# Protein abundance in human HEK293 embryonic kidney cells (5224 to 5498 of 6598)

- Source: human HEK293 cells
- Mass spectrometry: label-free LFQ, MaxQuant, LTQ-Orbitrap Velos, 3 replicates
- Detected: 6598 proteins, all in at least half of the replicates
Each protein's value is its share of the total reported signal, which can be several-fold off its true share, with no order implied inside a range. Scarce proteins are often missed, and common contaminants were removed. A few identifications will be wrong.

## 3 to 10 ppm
- AADAT – Kynurenine/alpha-aminoadipate aminotransferase, mitochondrial
- ABCB8 – Mitochondrial potassium channel ATP-binding subunit
- ABHD17B – Alpha/beta hydrolase domain-containing protein 17B
- ABRAXAS1 – BRCA1-A complex subunit Abraxas 1
- ACOX3 – Peroxisomal acyl-coenzyme A oxidase 3
- ACP6 – Lysophosphatidic acid phosphatase type 6
- ADARB1 – Double-stranded RNA-specific editase 1
- ADCK1 – AarF domain-containing protein kinase 1
- AFTPH – Aftiphilin
- ALG6 – Dolichyl pyrophosphate Man9GlcNAc2 alpha-1,3-glucosyltransferase
- ANKRD11 – Ankyrin repeat domain-containing protein 11
- ANKRD50 – Ankyrin repeat domain-containing protein 50
- AP5M1 – AP-5 complex subunit mu-1
- APTX – Aprataxin
- ARFGEF3 – Brefeldin A-inhibited guanine nucleotide-exchange protein 3
- ARHGEF5 – Rho guanine nucleotide exchange factor 5
- ARPIN – Arpin
- ARVCF – Splicing regulator ARVCF
- ASAP2 – Arf-GAP with SH3 domain, ANK repeat and PH domain-containing protein 2
- ATAD5 – ATPase family AAA domain-containing protein 5
- ATF2 – Cyclic AMP-dependent transcription factor ATF-2
- ATP11A – Phospholipid-transporting ATPase IH
- ATP6V0A2 – V-type proton ATPase 116 kDa subunit a 2
- ATP9A – Probable phospholipid-transporting ATPase IIA
- B3GALT6 – Beta-1,3-galactosyltransferase 6
- BARD1 – BRCA1-associated RING domain protein 1
- BBS4 – BBSome complex member BBS4
- BDH2 – Dehydrogenase/reductase SDR family member 6
- BLTP2 – Bridge-like lipid transfer protein family member 2
- BOLA3 – BolA-like protein 3
- BRPF1 – Peregrin
- C6orf89 – Bombesin receptor-activated protein C6orf89
- CA13 – Carbonic anhydrase 13
- CBX4 – E3 SUMO-protein ligase CBX4
- CCDC90B – Coiled-coil domain-containing protein 90B, mitochondrial
- CCNB2 – G2/mitotic-specific cyclin-B2
- CD151 – CD151 antigen
- CD58 – Lymphocyte function-associated antigen 3
- CD63 – CD63 antigen
- CDCA5 – Sororin
- CDK5RAP1 – Mitochondrial tRNA methylthiotransferase CDK5RAP1
- CENPM – Centromere protein M
- CEP128 – Centrosomal protein of 128 kDa
- CEP350 – Centrosome-associated protein 350
- CEPT1 – Choline/ethanolaminephosphotransferase 1
- CHMP6 – Charged multivesicular body protein 6
- CLK3 – Dual specificity protein kinase CLK3
- CMIP – C-Maf-inducing protein
- CNN2 – Calponin-2
- COBLL1 – Cordon-bleu protein-like 1
- COQ3 – Ubiquinone biosynthesis O-methyltransferase, mitochondrial
- COQ9 – Ubiquinone biosynthesis protein COQ9, mitochondrial
- COX11 – Cytochrome c oxidase assembly protein COX11, mitochondrial
- CPT1A – Carnitine O-palmitoyltransferase 1, liver isoform
- CTSL – Procathepsin L
- DAB2IP – Disabled homolog 2-interacting protein
- DDAH2 – Putative hydrolase DDAH2
- DENND4B – DENN domain-containing protein 4B
- DERL2 – Derlin-2
- DHX34 – Probable ATP-dependent RNA helicase DHX34
- DNAL1 – Dynein axonemal light chain 1
- DPM3 – Dolichol-phosphate mannosyltransferase subunit 3
- DVL1/DVL1P1 – Segment polarity protein dishevelled homolog DVL-1
- EIF2AK1 – Eukaryotic translation initiation factor 2-alpha kinase 1
- EIF4EBP2 – Eukaryotic translation initiation factor 4E-binding protein 2
- ELAVL2/ELAVL4 – ELAV-like protein 2
- EPCAM – Epithelial cell adhesion molecule
- EPHB4 – Ephrin type-B receptor 4
- ERMP1 – Endoplasmic reticulum metallopeptidase 1
- EXOG – Nuclease EXOG, mitochondrial
- EXOSC1 – Exosome complex component CSL4
- FANCA – Fanconi anemia group A protein
- FBXO6 – F-box only protein 6
- FBXO9 – F-box only protein 9
- FEM1B – Protein fem-1 homolog B
- FN3K – Fructosamine-3-kinase
- FN3KRP – Ketosamine-3-kinase
- FPGS – Folylpolyglutamate synthase, mitochondrial
- FRMD8 – FERM domain-containing protein 8
- GABARAPL1 – Gamma-aminobutyric acid receptor-associated protein-like 1
- GALK2 – N-acetylgalactosamine kinase
- GGA2 – ADP-ribosylation factor-binding protein GGA2
- GGCX – Vitamin K-dependent gamma-carboxylase
- GOLM2 – Protein GOLM2
- GSKIP – GSK3B-interacting protein
- GTSE1 – G2 and S phase-expressed protein 1
- HACD2 – Very-long-chain (3R)-3-hydroxyacyl-CoA dehydratase 2
- hCG_2043597 – cDNA FLJ44718 fis, clone BRACE3022051
- HIP1 – Huntingtin-interacting protein 1
- HMGCL – Hydroxymethylglutaryl-CoA lyase, mitochondrial
- HYCC1 – Hyccin
- ICA1 – Islet cell autoantigen 1
- IFT22 – Intraflagellar transport protein 22 homolog
- IMPACT – Protein IMPACT
- ING5 – Inhibitor of growth protein 5
- INO80B – INO80 complex subunit B
- INPP5A – Inositol polyphosphate-5-phosphatase A
- INPP5K – Inositol polyphosphate 5-phosphatase K
- IQSEC1 – IQ motif and SEC7 domain-containing protein 1
- IRAK4 – Interleukin-1 receptor-associated kinase 4
- IREB2 – Iron-responsive element-binding protein 2
- ITFG2 – KICSTOR complex protein ITFG2
- ITGA1 – Integrin alpha-1
- ITGA4 – Integrin alpha-4
- ITPKC – Inositol-trisphosphate 3-kinase C
- ITPR1 – Inositol 1,4,5-trisphosphate-gated calcium channel ITPR1
- JAK1 – Tyrosine-protein kinase JAK1
- JAM3 – Junctional adhesion molecule C
- KANK2 – KN motif and ankyrin repeat domain-containing protein 2
- KBTBD8 – Kelch repeat and BTB domain-containing protein 8
- KIAA0415 – KIAA0415 gene product
- KIAA1191 – Putative monooxygenase p33MONOX
- KLHDC3 – Kelch domain-containing protein 3
- KLHL11 – Kelch-like protein 11
- KLHL22 – Kelch-like protein 22
- KYAT1 – Kynurenine--oxoglutarate transaminase 1
- LAMB2 – Laminin subunit beta-2
- LENG9 – Leukocyte receptor cluster member 9
- LPIN1 – Phosphatidate phosphatase LPIN1
- LPIN2 – Phosphatidate phosphatase LPIN2
- LRCH4 – Leucine-rich repeat and calponin homology domain-containing protein 4
- LRRC41 – Leucine-rich repeat-containing protein 41
- LXN – Latexin
- LYPLAL1 – Lysophospholipase-like protein 1
- LYSMD1 – LysM and putative peptidoglycan-binding domain-containing protein 1
- MARCKSL1 – MARCKS-related protein
- MCAM – Cell surface glycoprotein MUC18
- MCC – Colorectal mutant cancer protein
- MCM3AP – Germinal-center associated nuclear protein
- METTL17 – Ribosome assembly protein METTL17, mitochondrial
- MGAT5 – Alpha-1,6-mannosylglycoprotein 6-beta-N-acetylglucosaminyltransferase A
- MIS18A – Protein Mis18-alpha
- MKNK1 – MAP kinase-interacting serine/threonine-protein kinase 1
- MPV17L2 – Mpv17-like protein 2
- MRPL27 – Large ribosomal subunit protein bL27m
- MRPL33 – Large ribosomal subunit protein bL33m
- MRS2 – Magnesium transporter MRS2 homolog, mitochondrial
- MTARC1 – Mitochondrial amidoxime-reducing component 1
- MTMR10 – Myotubularin-related protein 10
- MXRA7 – Matrix-remodeling-associated protein 7
- N4BP2 – NEDD4-binding protein 2
- NADSYN1 – Glutamine-dependent NAD(+) synthetase
- NBEA – Neurobeachin
- NBEAL1 – Neurobeachin-like protein 1
- NCOA3 – Nuclear receptor coactivator 3
- NDE1 – Nuclear distribution protein nudE homolog 1
- NDRG2 – Protein NDRG2
- NDUFAF3 – NADH dehydrogenase [ubiquinone] 1 alpha subcomplex assembly factor 3
- NDUFAF6 – NADH dehydrogenase (ubiquinone) complex I, assembly factor 6
- NEK6 – Serine/threonine-protein kinase Nek6
- NFX1 – Transcriptional repressor NF-X1
- NRF1 – Nuclear respiratory factor 1
- NSL1 – Kinetochore-associated protein NSL1 homolog
- NUDT12 – NAD-capped RNA hydrolase NUDT12
- NUDT8 – Mitochondrial coenzyme A diphosphatase NUDT8
- OSBPL2 – Oxysterol-binding protein-related protein 2
- OXNAD1 – Oxidoreductase NAD-binding domain-containing protein 1
- PANK1 – Pantothenate kinase 1
- PDP1 – [Pyruvate dehydrogenase [acetyl-transferring]]-phosphatase 1, mitochondrial
- PECR – Peroxisomal trans-2-enoyl-CoA reductase
- PGM5 – Phosphoglucomutase-like protein 5
- PHC3 – Polyhomeotic-like protein 3
- PHLDB1 – Pleckstrin homology-like domain family B member 1
- PHRF1 – PHD and RING finger domain-containing protein 1
- PIK3C2B – Phosphatidylinositol 4-phosphate 3-kinase C2 domain-containing subunit beta
- PIK3R1 – Phosphatidylinositol 3-kinase regulatory subunit alpha
- POGLUT1 – Protein O-glucosyltransferase 1
- POLR3F – DNA-directed RNA polymerase III subunit RPC6
- PPCDC – Phosphopantothenoylcysteine decarboxylase
- PPIP5K1 – Inositol hexakisphosphate and diphosphoinositol-pentakisphosphate kinase 1
- PRDM10 – PR domain zinc finger protein 10
- PRUNE2 – Protein prune homolog 2
- PTP4A2 – Protein tyrosine phosphatase type IVA 2
- PTPN14 – Tyrosine-protein phosphatase non-receptor type 14
- PUS10 – tRNA pseudouridine synthase Pus10
- QPRT – Nicotinate-nucleotide pyrophosphorylase [carboxylating]
- RAB11FIP5 – Rab11 family-interacting protein 5
- RAB33B – Ras-related protein Rab-33B
- RAB3A – Ras-related protein Rab-3A
- RAP1GAP – Rap1 GTPase-activating protein 1
- RAP2C – Ras-related protein Rap-2c
- RBM33 – RNA-binding protein 33
- RBM7 – RNA-binding protein 7
- RBP7 – Retinoid-binding protein 7
- RCOR3 – REST corepressor 3
- RESF1 – Retroelement silencing factor 1
- RFX5 – DNA-binding protein RFX5
- RIPK2 – Receptor-interacting serine/threonine-protein kinase 2
- RNASEH1 – Ribonuclease H1
- RNF169 – E3 ubiquitin-protein ligase RNF169
- RNF31 – E3 ubiquitin-protein ligase RNF31
- RPP25L – Ribonuclease P protein subunit p25-like protein
- RSPRY1 – RING finger and SPRY domain-containing protein 1
- RXRB – Retinoic acid receptor RXR-beta
- SCAI – Protein SCAI
- SCO2 – Protein SCO2 homolog, mitochondrial
- SDR39U1 – Epimerase family protein SDR39U1
- SELENOM – Selenoprotein M
- SELENON – Selenoprotein N
- SEPTIN3 – Neuronal-specific septin-3
- SESN3 – Sestrin-3
- SIAE – Sialate O-acetylesterase
- SIL1 – Nucleotide exchange factor SIL1
- SKP2 – S-phase kinase-associated protein 2
- SLC16A7 – Monocarboxylate transporter 2
- SLC35F2 – Solute carrier family 35 member F2
- SLC38A1 – Sodium-coupled neutral amino acid symporter 1
- SLC44A1 – Choline transporter-like protein 1
- SLC4A2 – Anion exchange protein 2
- SLC6A9 – Sodium- and chloride-dependent glycine transporter 1
- SLX9 – Ribosome biogenesis protein SLX9 homolog
- SMCR8 – Guanine nucleotide exchange protein SMCR8
- SMIM20 – Small integral membrane protein 20
- SMYD3 – Histone-lysine N-methyltransferase SMYD3
- SNX14 – Sorting nexin-14
- SOX11 – Transcription factor SOX-11
- SPICE1 – Spindle and centriole-associated protein 1
- SPPL2B – Signal peptide peptidase-like 2B
- SQOR – Sulfide:quinone oxidoreductase, mitochondrial
- SRR – Serine racemase
- STAMBPL1 – AMSH-like protease
- STBD1 – Starch-binding domain-containing protein 1
- STX5 – Syntaxin-5
- STXBP4 – Syntaxin-binding protein 4
- SUMF1 – Formylglycine-generating enzyme
- SUPT20H – Transcription factor SPT20 homolog
- SYNGR2 – Synaptogyrin-2
- TAF10 – Transcription initiation factor TFIID subunit 10
- TAF1B – TATA box-binding protein-associated factor RNA polymerase I subunit B
- TAF3 – Transcription initiation factor TFIID subunit 3
- TAFAZZIN – Tafazzin
- TAX1BP3 – Tax1-binding protein 3
- TBC1D2 – TBC1 domain family member 2A
- TBPL1 – TATA box-binding protein-like 1
- TCP11L1 – T-complex protein 11-like protein 1
- TDP1 – Tyrosyl-DNA phosphodiesterase 1
- TDRD3 – Tudor domain-containing protein 3
- TENT4B – Terminal nucleotidyltransferase 4B
- TJAP1 – Tight junction-associated protein 1
- TLK2 – Serine/threonine-protein kinase tousled-like 2
- TLN2 – Talin-2
- TMEM263 – Transmembrane protein 263
- TMEM50A – Transmembrane protein 50A
- TMEM68 – DGAT1/2-independent enzyme synthesizing storage lipids
- TMOD2 – Tropomodulin-2
- TMT1A – Thiol S-methyltransferase TMT1A
- TMX2 – Thioredoxin-related transmembrane protein 2
- TNIP1 – TNFAIP3-interacting protein 1
- TNRC6A – Trinucleotide repeat-containing gene 6A protein
- TPPP3 – Tubulin polymerization-promoting protein family member 3
- TRAPPC5 – Trafficking protein particle complex subunit 5
- TRIOBP – TRIO and F-actin-binding protein
- TSHZ3 – Teashirt homolog 3
- TSPO – Translocator protein
- TTC39A – Tetratricopeptide repeat protein 39A
- TYSND1 – Peroxisomal leader peptide-processing protease
- UBR3 – E3 ubiquitin-protein ligase UBR3
- UNC13B – Protein unc-13 homolog B
- USP54 – Ubiquitin carboxyl-terminal hydrolase 54
- VHL – von Hippel-Lindau disease tumor suppressor
- VMA21 – Vacuolar ATPase assembly integral membrane protein VMA21
- VMA22 – Vacuolar ATPase assembly protein VMA22
- VPS37C – Vacuolar protein sorting-associated protein 37C
- WASF1 – Actin-binding protein WASF1
- WNK2 – Serine/threonine-protein kinase WNK2
- XPA – DNA repair protein complementing XP-A cells
- YBEY – Endoribonuclease YbeY
- YIF1B – Protein YIF1B
- YIPF4 – Protein YIPF4
- ZBTB8OS – Protein archease
- ZDHHC6 – Palmitoyltransferase ZDHHC6
- ZFAND6 – AN1-type zinc finger protein 6
- ZFYVE21 – Zinc finger FYVE domain-containing protein 21
- ZNF277 – Zinc finger protein 277
- ZNF616 – Zinc finger protein 616